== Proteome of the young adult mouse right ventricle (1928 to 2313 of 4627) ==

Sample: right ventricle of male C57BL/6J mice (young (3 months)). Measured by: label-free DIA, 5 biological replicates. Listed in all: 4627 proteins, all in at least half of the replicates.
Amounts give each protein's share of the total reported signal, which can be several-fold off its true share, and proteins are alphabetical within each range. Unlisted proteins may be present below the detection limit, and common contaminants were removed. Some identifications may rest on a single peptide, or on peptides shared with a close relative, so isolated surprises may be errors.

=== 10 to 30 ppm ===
Actin-binding LIM protein 2 (Ablim2); Beta-actin-like protein 2 (Actbl2); Actin-like protein 6A (Actl6a); Actin-related protein 10 (Actr10); Afamin (Afm); 1-acyl-sn-glycerol-3-phosphate acyltransferase alpha (Agpat1); Alkyldihydroxyacetonephosphate synthase, peroxisomal (Agps); Aminoacyl tRNA synthase complex-interacting multifunctional protein 2 (Aimp2); A-kinase anchor protein 12 (Akap12); Proline-rich AKT1 substrate 1 (Akt1s1); 5-aminolevulinate synthase, non-specific, mitochondrial (Alas1); Aldehyde dehydrogenase 1A1 (Aldh1a1); Fructose-bisphosphate aldolase C (Aldoc); Alkaline phosphatase, tissue-nonspecific isozyme (Alpl); Ankyrin-3 (Ank3); Acidic leucine-rich nuclear phosphoprotein 32 family member B (Anp32b); Aminopeptidase N (Anpep).
AP-1 complex subunit gamma-1 (Ap1g1); AP-3 complex subunit delta-1 (Ap3d1); Apoptosis inhibitor 5 (Api5); Apolipoprotein C-I (Apoc1); Serine/threonine-protein kinase A-Raf (Araf); ADP-ribosylation factor GTPase-activating protein 2 (Arfgap2); Rho GTPase-activating protein 1 (Arhgap1); ADP-ribosylation factor-like protein 1 (Arl1); Armadillo repeat-containing protein 10 (Armc10); Actin-related protein 2/3 complex subunit 1A (Arpc1a); GPI-linked NAD(P)(+)--arginine ADP-ribosyltransferase 1 (Art1); Sodium/potassium-transporting ATPase subunit beta-2 (Atp1b2); Plasma membrane calcium-transporting ATPase 4 (Atp2b4); ATPase inhibitor, mitochondrial (Atp5if1); V-type proton ATPase subunit C 1 (Atp6v1c1); V-type proton ATPase subunit F (Atp6v1f); Ataxin-2 (Atxn2).
BRISC and BRCA1-A complex member 2 (Babam2); Bleomycin hydrolase (Blmh); Flavin reductase (NADPH) (Blvrb); Bisphosphoglycerate mutase (Bpgm); Vomeromodulin (Bpifb9a); Lys-63-specific deubiquitinase BRCC36-like (Brcc3dc); BRI3-binding protein (Bri3bp); BRO1 domain-containing protein BROX (Brox); Carbonic anhydrase 1 (Ca1); Carbonic anhydrase 3 (Ca3); Macrophage-capping protein (Capg); Calpain-8 (Capn8); Carbonyl reductase [NADPH] 3 (Cbr3); Copper chaperone for superoxide dismutase (Ccs); Leukocyte surface antigen CD47 (Cd47); Cell division cycle 5-like protein (Cdc5l); MICOS complex subunit Mic25 (Chchd6).
Charged multivesicular body protein 1a (Chmp1a); Charged multivesicular body protein 2a (Chmp2a); Charged multivesicular body protein 2b (Chmp2b); Anamorsin (Ciapin1); Cytoskeleton-associated protein 5 (Ckap5); CLIP-associating protein 2 (Clasp2); Clusterin (Clu); N-acylneuraminate cytidylyltransferase (Cmas); Calponin-2 (Cnn2); Cytochrome c oxidase assembly factor 6 homolog (Coa6); Bifunctional coenzyme A synthase (Coasy); Collagen alpha-1(XVIII) chain (Col18a1); COMM domain-containing protein 3 (Commd3); Coatomer subunit epsilon (Cope); Coatomer subunit gamma-2 (Copg2); Coronin-1A (Coro1a); Coronin-7 (Coro7).
Coactosin-like protein (Cotl1); Protein disulfide isomerase Creld1 (Creld1); Casein kinase II subunit beta (Csnk2b); Cysteine and glycine-rich protein 2 (Csrp2); Cathepsin F (Ctsf); Cathepsin Z (Ctsz); Cullin-4A (Cul4a); Cytoplasmic FMR1-interacting protein 1 (Cyfip1); CYFIP-related Rac1 interactor B (Cyrib); Cysteine-rich and transmembrane domain-containing protein 1 (Cystm1); Uncharacterized protein C6orf47 homolog (D17h6s53e); D-2-hydroxyglutarate dehydrogenase, mitochondrial (D2hgdh); Dynactin subunit 4 (Dctn4); Aromatic-L-amino-acid decarboxylase (Ddc); D-aspartate oxidase (Ddo); Probable ATP-dependent RNA helicase DDX17 (Ddx17); Disco-interacting protein 2 homolog A (Dip2a).
DnaJ homolog subfamily B member 11 (Dnajb11); DnaJ homolog subfamily B member 2 (Dnajb2); DnaJ homolog subfamily B member 6 (Dnajb6); Dynamin-1 (Dnm1); Dipeptidyl peptidase 4 (Dpp4); Desmocollin-2 (Dsc2); Dual specificity protein phosphatase 23 (Dusp23); Cytoplasmic dynein 2 intermediate chain 1 (Dync2i1); Dynein light chain Tctex-type 3 (Dynlt3); Nondiscriminating glutamyl-tRNA synthetase EARS2, mitochondrial (Ears2); Enhancer of mRNA-decapping protein 4 (Edc4); EGF-containing fibulin-like extracellular matrix protein 1 (Efemp1); Egl nine homolog 1 (Egln1); Peroxisomal bifunctional enzyme (Ehhadh); Eukaryotic translation initiation factor 5B (Eif5b); Elastin (Eln); ER membrane protein complex subunit 1 (Emc1).
Enolase-phosphatase E1 (Enoph1); Glutamyl aminopeptidase (Enpep); Bis(5'-adenosyl)-triphosphatase enpp4 (Enpp4); Endoplasmic reticulum-Golgi intermediate compartment protein 1 (Ergic1); Endothelial cell-selective adhesion molecule (Esam); FAS-associated factor 2 (Faf2); Protein FAM114A2 (Fam114a2); Constitutive coactivator of PPAR-gamma-like protein 1 (FAM120A); Protein FAM234A (Fam234a); FAST kinase domain-containing protein 2, mitochondrial (Fastkd2); F-box only protein 6 (Fbxo6); Peptidyl-prolyl cis-trans isomerase FKBP9 (Fkbp9); FAD synthase (Flad1); Protein flightless-1 homolog (Flii); Flavin-containing monooxygenase 5 (Fmo5); H/ACA ribonucleoprotein complex subunit 1 (Gar1); Guanylate-binding protein 2 (Gbp2).
Stalled ribosome sensor GCN1 (Gcn1); Gamma-glutamylcyclotransferase (Ggct); Mannose-1-phosphate guanylyltransferase catalytic subunit beta (Gmppb); Guanine nucleotide-binding protein G(I)/G(S)/G(O) subunit gamma-12 (Gng12); Dihydroxyacetone phosphate acyltransferase (Gnpat); Gephyrin (Gphn); Glutathione peroxidase 7 (Gpx7); Growth factor receptor-bound protein 2 (Grb2); Glycogen synthase kinase-3 alpha (Gsk3a); Glutathione S-transferase Mu 7 (Gstm7); Glutathione S-transferase theta-2 (Gstt2); Guanylate cyclase soluble subunit alpha-1 (Gucy1a1); Guanylate cyclase soluble subunit beta-1 (Gucy1b1); Histone H1.5 (H1-5); Histone H3.3C (H3-5/H3-3a); Very-long-chain (3R)-3-hydroxyacyl-CoA dehydratase 2 (Hacd2); Histidine--tRNA ligase, mitochondrial (Hars2).
Hepatoma-derived growth factor-related protein 3 (Hdgfl3); E3 ubiquitin-protein ligase HECTD1 (Hectd1); Homeodomain-interacting protein kinase 2 (Hipk2); Signal peptide peptidase (Hm13); Heme oxygenase 2 (Hmox2); Heterogeneous nuclear ribonucleoprotein U-like protein 1 (Hnrnpul1); Homer protein homolog 2 (Homer2); Heat shock 70 kDa protein 12A (Hspa12a); Protein HTATIP2 (Htatip2); Interferon-activable protein 205-A (Ifi205a); Cation-independent mannose-6-phosphate receptor (Igf2r); Inosine-5'-monophosphate dehydrogenase 2 (Impdh2); Inhibitor of carbonic anhydrase (Inhca); Phosphatidylinositol 3,4,5-trisphosphate 5-phosphatase 2 (Inppl1); Ubiquitin-like protein ISG15 (Isg15); IST1 homolog (Ist1); Integrin alpha-1 (Itga1).
Inter alpha-trypsin inhibitor, heavy chain 4 (Itih4); Junctional adhesion molecule B (Jam2); KN motif and ankyrin repeat domain-containing protein 3 (Kank3); ATP-sensitive inward rectifier potassium channel 11 (Kcnj11); Kinesin-like protein KIF13A (Kif13a); Kinesin-like protein KIF1C (Kif1c); Importin subunit alpha-5 (Kpna1); Trans-L-3-hydroxyproline dehydratase (L3hypdh); Serine beta-lactamase-like protein LACTB, mitochondrial (Lactb); Ragulator complex protein LAMTOR1 (Lamtor1); LEM domain-containing protein 2 (Lemd2); Galectin-related protein (Lgalsl); Phospholysine phosphohistidine inorganic pyrophosphate phosphatase (Lhpp); VIP36-like protein (Lman2l); Lipase maturation factor 1 (Lmf1); Leiomodin-3 (Lmod3); Phosphatidate phosphatase LPIN1 (Lpin1).
Leucine-rich repeat-containing protein 39 (Lrrc39); Leucine-rich repeat-containing protein 57 (Lrrc57); U6 snRNA-associated Sm-like protein LSm6 (Lsm6); Complex III assembly factor LYRM7 (Lyrm7); Protein LZIC (Lzic); Microtubule-actin cross-linking factor 1, isoforms 1/2/3/4 (Macf1); Dolichyl-diphosphooligosaccharide--protein glycosyltransferase subunit MAGT1 (Magt1); Microtubule-associated protein 1 light chain 3 beta (Map1lc3b); Dual specificity mitogen-activated protein kinase kinase 6 (Map2k6); MAP kinase-activated protein kinase 2 (Mapkapk2); Microtubule-associated protein RP/EB family member 2 (Mapre2); MAPK regulated corepressor interacting protein 2 (Mcrip2); Calcium uniporter protein, mitochondrial (Mcu); Methyl-CpG-binding protein 2 (Mecp2); Methionine aminopeptidase 2 (Metap2); E3 ubiquitin-protein ligase MGRN1 (Mgrn1); MOB kinase activator 2 (Mob2).
Mannose-P-dolichol utilization defect 1 protein (Mpdu1); Macrophage mannose receptor 1 (Mrc1); rRNA methyltransferase 1, mitochondrial (Mrm1); Large ribosomal subunit protein bL27m (Mrpl27); Large ribosomal subunit protein mL48 (Mrpl48); Small ribosomal subunit protein uS10m (Mrps10); Small ribosomal subunit protein mS40 (Mrps18b); Small ribosomal subunit protein bS21m (Mrps21); Small ribosomal subunit protein uS7m (Mrps7); Mitochondrial amidoxime reducing component 2 (Mtarc2); Myeloid-derived growth factor (Mydgf); Unconventional myosin-Ib (Myo1b); Unconventional myosin-Id (Myo1d); Myotilin (Myot); N-alpha-acetyltransferase 10 (Naa10); Alpha-N-acetylgalactosaminidase (Naga); Asparaginyl-tRNA synthetase (Nars2).
Nck-associated protein 1 (Nckap1); Serine/threonine-protein kinase Nek7 (Nek7); Neudesin (Nenf); Neuralized-like protein 2 (Neurl2); Nuclear factor 1 A-type (Nfia); Neurolysin, mitochondrial (Nln); BOS complex subunit NOMO1 (Nomo1); H/ACA ribonucleoprotein complex subunit 3 (Nop10); Nucleolar protein 58 (Nop58); Nurim (Nrm); NudC domain-containing protein 2 (Nudcd2); NAD(P)H pyrophosphatase NUDT13, mitochondrial (Nudt13); Obscurin-like protein 1 (Obsl1); Protein O-GlcNAcase (Oga); UDP-N-acetylglucosamine--peptide N-acetylglucosaminyltransferase 110 kDa subunit (Ogt); Oxysterol-binding protein-related protein 9 (Osbpl9); Deubiquitinase OTUD6B (Otud6b).
Ig kappa chain V-II region 26-10 (P01631); Ig lambda-1 chain V region (P01723); Ig gamma-3 chain C region (P03987); Ig heavy chain V region AC38 205.12 (P06330); Polyadenylate-binding protein-interacting protein 1 (Paip1); Serine/threonine-protein kinase PAK 4 (Pak4); Paralemmin-1 (Palm); Probable proline--tRNA ligase, mitochondrial (Pars2); Beta-parvin (Parvb); Protein PBDC1 (Pbdc1); Phosphoenolpyruvate carboxykinase [GTP], mitochondrial (Pck2); Peptide deformylase, mitochondrial (Pdf); PDZ and LIM domain protein 3 (Pdlim3); Platelet endothelial cell adhesion molecule (Pecam1); Peroxisomal trans-2-enoyl-CoA reductase (Pecr); Peroxisomal membrane protein 11B (Pex11b); Peroxisomal membrane protein PEX16 (Pex16).
Serine/threonine-protein phosphatase PGAM5, mitochondrial (Pgam5); Phosphoacetylglucosamine mutase (Pgm3); Phosphorylase b kinase regulatory subunit alpha, skeletal muscle isoform (Phka1); Phosphorylase b kinase regulatory subunit beta (Phkb); Phosphorylase b kinase gamma catalytic chain, skeletal muscle/heart isoform (Phkg1); Phosphatidylinositol-binding clathrin assembly protein (Picalm); GPI-anchor transamidase component PIGS (Pigs); Peptidyl-prolyl cis-trans isomerase NIMA-interacting 1 (Pin1); Pyruvate kinase PKLR (Pklr); Phospholipase B-like 1 (Plbd1); Pleckstrin homology domain-containing family A member 6 (Plekha6); Pleckstrin homology domain-containing family M member 2 (Plekhm2); Phospholipid phosphatase 1 (Plpp1); Phospholipid scramblase 3 (Plscr3); Plexin-B2 (Plxnb2); Periostin (Postn); Peptidyl-prolyl cis-trans isomerase E (Ppie).
Peptidyl-prolyl cis-trans isomerase H (Ppih); RelA-associated inhibitor (Ppp1r13l); Calcineurin subunit B type 1 (Ppp3r1); Serine/threonine-protein phosphatase 5 (Ppp5c); Serine/threonine-protein phosphatase 6 catalytic subunit (Ppp6c); Palmitoyl-protein thioesterase 1 (Ppt1); Interferon-inducible double-stranded RNA-dependent protein kinase activator A (Prkra); Pre-mRNA-processing-splicing factor 8 (Prpf8); 26S proteasome non-ATPase regulatory subunit 5 (Psmd5); Proteasome assembly chaperone 2 (Psmg2); Prostaglandin F2 receptor negative regulator (Ptgfrn); Prostacyclin synthase (Ptgis); Phosphatidylglycerophosphatase and protein-tyrosine phosphatase 1 (Ptpmt1); Putative peptidyl-tRNA hydrolase PTRHD1 (Ptrhd1); Transcriptional regulator protein Pur-beta (Purb); Apoptosis-associated speck-like protein containing a CARD (Pycard); Ester hydrolase C11orf54 homolog (Q91V76).
Glutaredoxin-like protein C5orf63 homolog (Q9CWB7); Glutamyl-tRNA(Gln) amidotransferase subunit A, mitochondrial (Qrsl1); Rab11 family-interacting protein 5 (Rab11fip5); Ras-related protein Rab-9A (Rab9a); RNA-binding protein Raly (Raly); Ran-binding protein 3 (Ranbp3); Probable arginine--tRNA ligase, mitochondrial (Rars2); Histone-binding protein RBBP4 (Rbbp4); Histone-binding protein RBBP7 (Rbbp7); RNA-binding protein 14 (Rbm14); RNA-binding protein 39 (Rbm39); RNA-binding protein 8A (Rbm8a); Riboflavin kinase (Rfk); RAB7A-interacting MON1-CCZ1 complex subunit 1 (Rimoc1); Required for meiotic nuclear division protein 1 homolog (Rmnd1); E3 ubiquitin-protein ligase RNF114 (Rnf114); E3 ubiquitin-protein ligase RNF123 (Rnf123).
Replication protein A 32 kDa subunit (Rpa2); Large ribosomal subunit protein eL33 (Rpl35a); Large ribosomal subunit protein eL38 (Rpl38); Ribosomal protein S6 kinase alpha-3 (Rps6ka3); RNA 3'-terminal phosphate cyclase (RtcA); RUN and FYVE domain-containing protein 1 (Rufy1); RWD domain-containing protein 1 (Rwdd1); Protein S100-A4 (S100a4); SUMO-activating enzyme subunit 1 (Sae1); Histone deacetylase complex subunit SAP18 (Sap18); Small COPII coat GTPase SAR1A (Sar1a); Serine--tRNA ligase, mitochondrial (Sars2); Secretory carrier-associated membrane protein 4 (Scamp4); Sodium channel protein type 5 subunit alpha (Scn5a); SEC23-interacting protein (Sec23ip); Selenoprotein P (Selenop); Selenide, water dikinase 2 (Sephs2).
Serine protease inhibitor A3M (Serpina3m); Splicing factor 3A subunit 3 (Sf3a3); Endophilin-B2 (Sh3glb2); Serine hydroxymethyltransferase, cytosolic (Shmt1); Serine/threonine-protein kinase SIK3 (Sik3); NAD-dependent protein deacylase sirtuin-5, mitochondrial (Sirt5); Sickle tail protein (Skt); Solute carrier family 12 member 4 (Slc12a4); Solute carrier family 25 member 35 (Slc25a35); Mitochondrial outer membrane protein SLC25A46 (Slc25a46); Sodium-dependent noradrenaline transporter (Slc6a2); Stromal membrane-associated protein 2 (Smap2); SWI/SNF-related matrix-associated actin-dependent regulator of chromatin subfamily A member 5 (Smarca5); SWI/SNF complex subunit SMARCC2 (Smarcc2); Structural maintenance of chromosomes protein 1A (Smc1a); Sphingomyelin phosphodiesterase (Smpd1); Sphingomyelin phosphodiesterase 2 (Smpd2).
Smoothelin (Smtn); N-lysine methyltransferase SMYD2 (Smyd2); U5 small nuclear ribonucleoprotein 200 kDa helicase (Snrnp200); U1 small nuclear ribonucleoprotein 70 kDa (Snrnp70); Sorting nexin-6 (Snx6); Spectrin beta chain, erythrocytic (Sptb); Signal recognition particle subunit SRP68 (Srp68); Serine/arginine repetitive matrix protein 1 (Srrm1); Serine/arginine-rich splicing factor 10 (Srsf10); Serine/arginine-rich splicing factor 4 (Srsf4); Translocon-associated protein subunit delta (Ssr4); Signal transducer and activator of transcription 3 (Stat3); Serine/threonine-protein kinase 38 (Stk38); Stomatin-like protein 2, mitochondrial (Stoml2); Syntaxin-binding protein 1 (Stxbp1); Activated RNA polymerase II transcriptional coactivator p15 (Sub1); Transforming acidic coiled-coil-containing protein 2 (Tacc2).
Deoxyribonuclease TATDN1 (Tatdn1); TBC1 domain family member 4 (Tbc1d4); Transcription elongation factor, mitochondrial (Tefm); Telomeric repeat-binding factor 2-interacting protein 1 (Terf2ip); Protein THEM6 (Them6); Threonine synthase-like 1 (Thnsl1); Threonine synthase-like 2 (Thnsl2); Thimet oligopeptidase (Thop1); Transketolase (Tkt); Transmembrane emp24 domain-containing protein 5 (Tmed5); Transmembrane protein 50B (Tmem50b); Tropomodulin-3 (Tmod3); Tensin-2 (Tns2); Mitochondrial import receptor subunit TOM34 (Tomm34); Mitochondrial import receptor subunit TOM40B (Tomm40l); Torsin-1A-interacting protein 1 (Tor1aip1); Nucleoprotein TPR (Tpr).
TraB domain-containing protein (Trabd); Trafficking kinesin-binding protein 1 (Trak1); Trafficking protein particle complex subunit 1 (Trappc1); tRNA methyltransferase 10 homolog C (Trmt10c); Mitochondrial tRNA-specific 2-thiouridylase 1 (Trmu); Tetraspanin-9 (Tspan9); Tubulin--tyrosine ligase-like protein 12 (Ttll12); Tubulin gamma-1 chain (Tubg1); Thioredoxin domain-containing protein 5 (Txndc5); Thioredoxin domain-containing protein 9 (Txndc9); Ubiquitin-like modifier-activating enzyme 5 (Uba5); Ubiquitin-associated domain-containing protein 1 (Ubac1); Ubiquitin-associated protein 2-like (Ubap2l); Ubiquitin-conjugating enzyme E2 R2 (Ube2r2); Ubiquitin-conjugating enzyme E2 Z (Ube2z); Ubiquitin domain-containing protein UBFD1 (Ubfd1); Ubiquitin-like protein 5 (Ubl5).
E3 ubiquitin-protein ligase UBR4 (Ubr4); Ubiquitin-fold modifier-conjugating enzyme 1 (Ufc1); Ubiquitin carboxyl-terminal hydrolase 28 (Usp28); Vitamin K epoxide reductase complex subunit 1-like protein 1 (Vkorc1l1); Intermembrane lipid transfer protein VPS13C (Vps13c); Vesicle transport through interaction with t-SNAREs homolog 1B (Vti1b); Wolframin (Wfs1); Serine/threonine-protein kinase WNK1 (Wnk1); Xin actin-binding repeat-containing protein 2 (Xirp2); Exportin-7 (Xpo7); Y-box-binding protein 3 (Ybx3); BUB3-interacting and GLEBS motif-containing protein ZNF207 (Znf207).